Title: PC O-40:4

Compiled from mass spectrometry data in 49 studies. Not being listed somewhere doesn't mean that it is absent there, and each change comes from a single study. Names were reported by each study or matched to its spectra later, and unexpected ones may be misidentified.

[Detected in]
liver (Mus musculus): 7 studies
blood serum (Homo sapiens): 5 studies
blood serum (Rattus norvegicus): 3 studies
blood plasma (Rattus norvegicus): 3 studies
blood plasma (Homo sapiens): 2 studies
blood serum (Mus musculus): 2 studies
blood plasma (Mus musculus): 2 studies
lung (Mus musculus): 2 studies
brain (Mus musculus): 2 studies
liver (Rattus norvegicus): 2 studies
blood serum (Bos taurus): 1 study
skeletal muscle (Danio rerio): 1 study
HEK293 cells (Homo sapiens): 1 study
urine (Homo sapiens): 1 study
melanoma xenograft tumor (Homo sapiens with Mus musculus): 1 study
22Rv1 cells (Homo sapiens): 1 study
induced pluripotent stem cells (Homo sapiens): 1 study
pluripotent stem cells (Homo sapiens): 1 study
definitive endoderm (Homo sapiens): 1 study
anterior foregut endoderm (Homo sapiens): 1 study
hepatocytes (Homo sapiens): 1 study
brain organoids (Homo sapiens): 1 study
HepG2 cells (Homo sapiens): 1 study
prostate cell lines (Homo sapiens): 1 study
superior frontal grey matter (Homo sapiens): 1 study
superior frontal white matter (Homo sapiens): 1 study
superior parietal grey matter (Homo sapiens): 1 study
superior parietal white matter (Homo sapiens): 1 study
A375 cells (Homo sapiens): 1 study
MIA PaCa-2 cells (Homo sapiens): 1 study
frontal cortex (Homo sapiens): 1 study
blood (Homo sapiens): 1 study
adrenal gland (Mus musculus): 1 study
kidney (Mus musculus): 1 study
small intestine (Mus musculus): 1 study
testis (Mus musculus): 1 study
cerebral cortex (Mus musculus): 1 study
olfactory bulb (Mus musculus): 1 study
entorhinal cortex (Mus musculus): 1 study
primary visual cortex (Mus musculus): 1 study
cortical neurons (Mus musculus): 1 study
skeletal muscle (Mus musculus): 1 study
C2C12 cells (Mus musculus): 1 study
lung (Mus musculus with Mycobacterium tuberculosis): 1 study
spinal cord (Mus musculus): 1 study
heart (Mus musculus): 1 study
CD8+ T cells (Mus musculus): 1 study
mPDAC1 cells (Mus musculus): 1 study
pancreatic cancer cells (Mus musculus): 1 study
blood serum (Oncorhynchus mykiss): 1 study
hippocampus (Rattus norvegicus): 1 study
kidney (Rattus norvegicus): 1 study
lung (Rattus norvegicus): 1 study
brown adipose tissue (Rattus norvegicus): 1 study

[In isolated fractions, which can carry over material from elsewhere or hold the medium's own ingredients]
endometrial mesenchymal stem cells, culture medium (Homo sapiens): 1 study
blood plasma, HDL (Homo sapiens): 1 study
frontal cortex, extracellular vesicles (Homo sapiens): 1 study
skeletal muscle, mitochondria (Mus musculus): 1 study

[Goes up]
SCD inhibitor CAY10566 vs vehicle, both on low oleic acid diet, in blood plasma of B16F10 melanoma-bearing C57BL/6 mice: 2.1x (n=6)
high-fat diet vs low-fat control diet, before meal, in blood plasma of rats fed a high-fat diet vs blood plasma of rats fed a low-fat control diet: 2.1x (n=10)
high-fat diet vs low-fat control diet, after meal, in blood plasma of rats fed a high-fat diet vs blood plasma of rats fed a low-fat control diet: 2x (n=10)
high fat diet vs control diet, in CHCHD10 S55L heterozygous mice, in heart of 75-day-old mice: 1.6x (n=8)
high fat diet vs control diet, in wild-type mice, in heart of 75-day-old mice: 1.8x (n=8)
12 weeks after Mycobacterium tuberculosis infection vs uninfected, in lung of adult female BALB/c mice: 1.6x (n=5)
arginine supplementation (1.149 mM) vs none, in TIFM with lipid-replete serum, in KrasG12D; Trp53-null mouse pancreatic ductal adenocarcinoma cells (mPDAC1) cultured in TIFM supplemented with 1.149 mM arginine vs KrasG12D; Trp53-null mouse pancreatic ductal adenocarcinoma cells (mPDAC1) cultured in TIFM: 1.7x (n=3)

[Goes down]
phosphoethanolamine (1 day) vs control medium, in activated OT-I CD8+ T cells from mice expanded in culture: 7x (n=5)
phosphoethanolamine (3 days) vs control medium, in activated OT-I CD8+ T cells from mice expanded in culture: 7.3x (n=5)
phosphoethanolamine (5 days) vs control medium, in activated OT-I CD8+ T cells from mice expanded in culture: 9.8x (n=5)
macrophage Hif1a knockout vs wild type, maternal high-fat diet and control diet for offspring, in liver of adult male C57BL/6 mice: 3.2x (n=5)